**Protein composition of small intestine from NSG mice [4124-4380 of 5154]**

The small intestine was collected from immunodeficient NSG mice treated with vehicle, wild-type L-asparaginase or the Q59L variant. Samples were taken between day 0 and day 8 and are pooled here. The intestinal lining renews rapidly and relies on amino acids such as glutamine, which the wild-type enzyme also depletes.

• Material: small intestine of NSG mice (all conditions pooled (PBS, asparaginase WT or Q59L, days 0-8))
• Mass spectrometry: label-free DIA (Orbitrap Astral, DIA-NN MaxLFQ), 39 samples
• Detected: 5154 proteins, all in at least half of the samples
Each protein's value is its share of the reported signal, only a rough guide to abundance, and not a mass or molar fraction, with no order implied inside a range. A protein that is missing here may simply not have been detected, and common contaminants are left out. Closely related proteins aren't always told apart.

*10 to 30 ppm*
• Protein ABHD1 (Abhd1)
• Phosphatidylserine lipase ABHD16A (Abhd16a)
• ABI family member 3 binding protein (Abi3bp)
• Acyl-Coenzyme A binding domain containing 4 (Acbd4)
• Peroxisomal succinyl-coenzyme A thioesterase (Acot4)
• Long-chain-fatty-acid--CoA ligase 4 (Acsl4)
• Arf-GAP with dual PH domain-containing protein 2 (Adap2)
• Probable inactive tRNA-specific adenosine deaminase-like protein 3 (Adat3)
• Adipocyte enhancer-binding protein 1 (Aebp1)
• 1-acyl-sn-glycerol-3-phosphate acyltransferase epsilon (Agpat5)
• A-kinase anchor protein 7 isoform gamma (Akap7)
• Alkaline phosphatase, tissue-nonspecific isozyme (Alpl)
• Anaphase-promoting complex subunit 1 (Anapc1)
• Anaphase-promoting complex subunit 4 (Anapc4)
• Protein angel homolog 2 (Angel2)
• Ankyrin repeat and IBR domain-containing protein 1 (Ankib1)
• Serine/threonine-protein phosphatase 6 regulatory ankyrin repeat subunit A (Ankrd28)
• Serine/threonine-protein phosphatase 6 regulatory ankyrin repeat subunit B (Ankrd44)
• Anoctamin-9 (Ano9)
• AP-3 complex subunit sigma-2 (Ap3s2)
• AP-4 complex subunit epsilon-1 (Ap4e1)
• Adenomatous polyposis coli protein (Apc)
• Aprataxin and PNK-like factor (Aplf)
• Apolipoprotein B receptor (Apobr)
• ADP-ribosylation factor-like protein 6-interacting protein 4 (Arl6ip4)
• Arf-GAP with SH3 domain, ANK repeat and PH domain-containing protein 2 (Asap2)
• Ankyrin repeat, SAM and basic leucine zipper domain-containing protein 1 (Asz1)
• Autophagy-related protein 2 homolog B (Atg2b)
• Atrophin-1 (Atn1)
• V-type proton ATPase 16 kDa proteolipid subunit c (Atp6v0c)
• Cell death regulator Aven (Aven)
• BH3-interacting domain death agonist (Bid)
• Bridging integrator 3 (Bin3)
• Ribosome biogenesis protein BOP1 (Bop1)
• Bisphosphoglycerate mutase (Bpgm)
• B box and SPRY domain-containing protein (Bspry)
• Calcium-dependent secretion activator 1 (Cadps)
• Calpain-5 (Capn5)
• Caveolin-2 (Cav2)
• Coiled-coil domain-containing protein 174 (Ccdc174)
• Coiled-coil domain-containing protein 50 (Ccdc50)
• Coiled-coil domain-containing protein 68 (Ccdc68)
• Cyclin-T1 (Ccnt1)
• ADP-ribosyl cyclase/cyclic ADP-ribose hydrolase 1 (Cd38)
• Serine/threonine-protein kinase MRCK alpha (Cdc42bpa)
• Cyclin-dependent kinase 12 (Cdk12)
• Cyclin-dependent kinase inhibitor 1B (Cdkn1b)
• Chromosome alignment-maintaining phosphoprotein 1 (Champ1)
• Chitinase domain-containing protein 1 (Chid1)
• Inhibitor of nuclear factor kappa-B kinase subunit alpha (Chuk)
• Claudin-15 (Cldn15)
• Calsyntenin-1 (Clstn1)
• CCR4-NOT transcription complex subunit 7 (Cnot7)
• COMM domain-containing protein 3 (Commd3)
• COP9 signalosome complex subunit 7b (Cops7b)
• Carboxypeptidase A1 (Cpa1)
• Casein kinase I isoform gamma-3 (Csnk1g3)
• CBP80/20-dependent translation initiation factor (Ctif)
• Cytochrome P450 2C55 (Cyp2c55)
• ATP-dependent RNA helicase DDX24 (Ddx24)
• Probable ATP-dependent RNA helicase DDX27 (Ddx27)
• ATP-dependent RNA helicase DDX50 (Ddx50)
• Diacylglycerol O-acyltransferase 1 (Dgat1)
• Diacylglycerol kinase delta (Dgkd)
• Dehydrogenase/reductase SDR family member 13 (Dhrs13)
• DnaJ homolog subfamily C member 1 (Dnajc1)
• DnaJ homolog subfamily C member 5 (Dnajc5)
• ATP-dependent RNA helicase homolog DQX1 (Dqx1)
• 3-beta-hydroxysteroid-Delta(8),Delta(7)-isomerase (Ebp)
• Translation initiation factor eIF2B subunit epsilon (Eif2b5)
• Eukaryotic translation initiation factor 4E type 2 (Eif4e2)
• Elastin (Eln)
• Elongator complex protein 2 (Elp2)
• Elongator complex protein 3 (Elp3)
• ER membrane protein complex subunit 2 (Emc2)
• E1A-binding protein p400 (Ep400)
• ESF1 homolog (Esf1)
• Extended synaptotagmin-2 (Esyt2)
• Ecotropic viral integration site 5 protein (Evi5)
• Tissue factor (F3)
• Protein FAM185A (Fam185a)
• Protein FAM3D (Fam3d)
• Protein FAM76A (Fam76a)
• Protein FAM83B (Fam83b)
• Protein FAM91A1 (Fam91a1)
• Filamin-A-interacting protein 1 (Filip1)
• Ribitol 5-phosphate transferase FKRP (Fkrp)
• Leucine-rich repeat transmembrane protein FLRT3 (Flrt3)
• FUN14 domain-containing protein 2 (Fundc2)
• GRB2-associated-binding protein 2 (Gab2)
• GA-binding protein subunit beta-2 (Gabpb2)
• Polypeptide N-acetylgalactosaminyltransferase 10 (Galnt10)
• Guanylate-binding protein 1 (Gbp1)
• GTP cyclohydrolase 1 (Gch1)
• ADP-ribosylation factor-binding protein GGA3 (Gga3)
• DNA replication complex GINS protein PSF3 (Gins3)
• Golgin subfamily A member 7 (Golga7)
• General transcription factor IIF subunit 1 (Gtf2f1)
• General transcription factor IIIC, polypeptide 3 (Gtf3c3)
• Tyrosine-protein kinase HCK (Hck)
• Guanosine-3',5'-bis(diphosphate) 3'-pyrophosphohydrolase MESH1 (Hddc3)
• HEAT repeat-containing protein 5B (Heatr5b)
• Protein HGH1 homolog (Hgh1)
• Porphobilinogen deaminase (Hmbs)
• Hemicentin-2 (Hmcn2)
• Heat shock 70 kDa protein 12B (Hspa12b)
• Interferon-induced transmembrane protein 3 (Ifitm3)
• Intraflagellar transport protein 22 homolog (Ift22)
• Immunoglobulin superfamily member 3 (Igsf3)
• Protein IMPACT (Impact)
• Inositol polyphosphate-4-phosphatase type I A (Inpp4a)
• Integrator complex subunit 13 (IntS13)
• IQ motif and SEC7 domain-containing protein 1 (Iqsec1)
• Inositol-3-phosphate synthase 1 (Isyna1)
• Integrin alpha-8 (Itga8)
• Integrin alpha-X (Itgax)
• DNA/RNA-binding protein KIN17 (Kin)
• Kelch domain-containing protein 4 (Klhdc4)
• Serine/threonine-protein kinase LMTK2 (Lmtk2)
• Phosphatidate phosphatase LPIN2 (Lpin2)
• Phosphatidate phosphatase LPIN3 (Lpin3)
• Leucine-rich repeat-containing protein 19 (Lrrc19)
• Protein LTV1 homolog (Ltv1)
• Membrane-associated guanylate kinase, WW and PDZ domain-containing protein 1 (Magi1)
• Microtubule-associated protein 2 (Map2)
• MAP7 domain-containing protein 1 (Map7d1)
• Microtubule-associated serine/threonine-protein kinase 4 (Mast4)
• Mediator of RNA polymerase II transcription subunit 19 (Med19)
• N(6)-adenosine-methyltransferase catalytic subunit METTL3 (Mettl3)
• Alpha-1,3-mannosyl-glycoprotein 2-beta-N-acetylglucosaminyltransferase (Mgat1)
• [F-actin]-monooxygenase MICAL3 (Mical3)
• Multimerin-2 (Mmrn2)
• MORC family CW-type zinc finger protein 3 (Morc3)
• Large ribosomal subunit protein bL32m (Mrpl32)
• Small ribosomal subunit protein uS3m (Mrps24)
• Myocardin-related transcription factor A (Mrtfa)
• Cytochrome c oxidase subunit 1 (Mtco1)
• Peptide chain release factor 1-like, mitochondrial (Mtrf1l)
• Alpha/beta-tubulin-N-acetyltransferase 9 (Nat9)
• Neurobeachin like 1 (Nbeal1)
• Neural cell adhesion molecule 2 (Ncam2)
• Nuclear cap-binding protein subunit 2 (Ncbp2)
• NADH dehydrogenase [ubiquinone] 1 beta subcomplex subunit 6 (Ndufb6)
• Serine/threonine-protein kinase Nek7 (Nek7)
• Neogenin (Neo1)
• Neurofibromin (Nf1)
• Nuclear factor 1 C-type (Nfic)
• Na(+)/H(+) exchange regulatory cofactor NHE-RF4 (Nherf4)
• Ribosome biogenesis protein NOP53 (Nop53)
• Nitric oxide synthase-interacting protein (Nosip)
• NEDD8 ultimate buster 1 (Nub1)
• 2-oxoglutarate and iron-dependent oxygenase domain-containing protein 3 (Ogfod3)
• Oxysterol-binding protein-related protein 10 (Osbpl10)
• Oxysterol-binding protein-related protein 11 (Osbpl11)
• Oxysterol-binding protein-related protein 6 (Osbpl6)
• Platelet-derived growth factor receptor beta (Pdgfrb)
• Peroxisomal ATPase PEX6 (Pex6)
• Phosphorylated adapter RNA export protein (Phax)
• PHD finger protein 14 (Phf14)
• PH domain leucine-rich repeat-containing protein phosphatase 2 (Phlpp2)
• PHD and RING finger domain-containing protein 1 (Phrf1)
• Phosphatidylinositol 4-phosphate 3-kinase C2 domain-containing subunit alpha (Pik3c2a)
• Phosphatidylinositol 4,5-bisphosphate 3-kinase catalytic subunit beta isoform (Pik3cb)
• 1-phosphatidylinositol 4,5-bisphosphate phosphodiesterase gamma-1 (Plcg1)
• Pleckstrin (Plek)
• Pleckstrin homology domain-containing family F member 2 (Plekhf2)
• Multifunctional procollagen lysine hydroxylase and glycosyltransferase LH3 (Plod3)
• Plexin-A1 (Plxna1)
• Pancreatic lipase-related protein 2 (Pnliprp2)
• Pogo transposable element with ZNF domain (Pogz)
• DNA-directed RNA polymerases I, II, and III subunit RPABC1 (Polr2e)
• Suppressor of SWI4 1 homolog (Ppan)
• Amidophosphoribosyltransferase (Ppat)
• Neurabin-1 (Ppp1r9a)
• Serine/threonine-protein phosphatase 2A 55 kDa regulatory subunit B delta isoform (Ppp2r2d)
• DNA primase large subunit (Prim2)
• 5'-AMP-activated protein kinase subunit gamma-2 (Prkag2)
• Serine/threonine-protein kinase D2 (Prkd2)
• Pre-mRNA-processing factor 39 (Prpf39)
• Proteasome inhibitor PI31 subunit (Psmf1)
• Receptor-type tyrosine-protein phosphatase alpha (Ptpra)
• Receptor-type tyrosine-protein phosphatase gamma (Ptprg)
• Receptor-type tyrosine-protein phosphatase-like N (Ptprn)
• Receptor-type tyrosine-protein phosphatase N2 (Ptprn2)
• Rab11 family-interacting protein 3 (Rab11fip3)
• Rab GTPase-activating protein 1-like (Rabgap1l)
• RalA-binding protein 1 (Ralbp1)
• RalBP1-associated Eps domain-containing protein 2 (Reps2)
• Arginine-glutamic acid dipeptide repeats protein (Rere)
• Reticulophagy regulator 3 (Retreg3)
• RNA exonuclease 4 (Rexo4)
• MHC class II regulatory factor RFX1 (Rfx1)
• Ribosomal oxygenase 1 (Riox1)
• E3 ubiquitin-protein ligase RNF31 (Rnf31)
• Ribosomal RNA-processing protein 7 homolog A (Rrp7a)
• Ribosomal L1 domain-containing protein 1 (Rsl1d1)
• Protein S100-A13 (S100a13)
• Myotubularin-related protein 5 (Sbf1)
• Syndecan-1 (Sdc1)
• Signal peptidase complex catalytic subunit SEC11C (Sec11c)
• Translocation protein SEC62 (Sec62)
• Serine hydrolase-like protein (Serhl)
• Corticosteroid-binding globulin (Serpina6)
• Heparin cofactor 2 (Serpind1)
• Sharpin (Sharpin)
• Suppressor of IKBKE 1 (Sike1)
• Src kinase-associated phosphoprotein 2 (Skap2)
• Solute carrier family 25 member 45 (Slc25a45)
• Sodium- and chloride-dependent creatine transporter 1 (Slc6a8)
• Synaptosomal-associated protein 25 (Snap25)
• Smad nuclear-interacting protein 1 (Snip1)
• SNF-related serine/threonine-protein kinase (Snrk)
• Signal peptide peptidase-like 2A (Sppl2a)
• Sequestosome-1 (Sqstm1)
• Serine/threonine-protein kinase 17B (Stk17b)
• Serine/threonine-protein kinase 38-like (Stk38l)
• Synaptojanin-2-binding protein (Synj2bp)
• TGF-beta-activated kinase 1 and MAP3K7-binding protein 1 (Tab1)
• Serine/threonine-protein kinase TAO1 (Taok1)
• Telomeric repeat-binding factor 2 (Terf2)
• Tyrosine 3-monooxygenase (Th)
• Mitochondrial import inner membrane translocase subunit Tim10 (Timm10)
• Transmembrane protein 82 (Tmem82)
• Transmembrane protein with metallophosphoesterase domain (Tmppe)
• Traf2 and NCK-interacting protein kinase (Tnik)
• TNFAIP3-interacting protein 1 (Tnip1)
• Tensin-2 (Tns2)
• Target of EGR1 protein 1 (Toe1)
• Torsin-1A (Tor1a)
• TNF receptor-associated factor 2 (Traf2)
• TRAF-type zinc finger domain-containing protein 1 (Trafd1)
• Translocating chain-associated membrane protein 1 (Tram1)
• Transcription intermediary factor 1-alpha (Trim24)
• Elongation factor Ts, mitochondrial (Tsfm)
• Pre-rRNA-processing protein TSR1 homolog (Tsr1)
• Tetratricopeptide repeat protein 5 (Ttc5)
• Tubulin gamma-1 chain (Tubg1)
• Gamma-tubulin complex component 3 (Tubgcp3)
• Tuftelin (Tuft1)
• Ubiquitin-conjugating enzyme E2 C (Ube2c)
• Ubiquitin-conjugating enzyme E2 J1 (Ube2j1)
• E3 ubiquitin-protein ligase UBR2 (Ubr2)
• Protein unc-119 homolog B (Unc119b)
• Regulator of nonsense transcripts 2 (Upf2)
• Ubiquitin-related modifier 1 (Urm1)
• U3 small nucleolar RNA-associated protein 6 homolog (Utp6)
• Vesicle-associated membrane protein 7 (Vamp7)
• Valine--tRNA ligase, mitochondrial (Vars2)
• Neurosecretory protein VGF (Vgf)
• WD repeat and HMG-box DNA-binding protein 1 (Wdhd1)
• WD repeat-containing protein 3 (Wdr3)
• NEDD4-like E3 ubiquitin-protein ligase WWP2 (Wwp2)
• XIAP-associated factor 1 (Xaf1)
• DNA repair protein XRCC1 (Xrcc1)
• Protein YIF1A (Yif1a)
• Zinc finger CCCH domain-containing protein 13 (Zc3h13)
• Zinc finger CCCH type containing 7B (Zc3h7b)